**Os07g0182100 tryptophan synthase in Oryza sativa [A0A0N7KN12]**

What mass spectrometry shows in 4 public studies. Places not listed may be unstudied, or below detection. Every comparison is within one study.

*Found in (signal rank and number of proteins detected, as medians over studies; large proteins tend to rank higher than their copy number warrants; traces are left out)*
seed  no. 1200 of 6000 (1 study)
seedling  no. 1500 of 4200 (1 study)
leaf  no. 2000 of 7800 (3 studies, 1600 to 2200)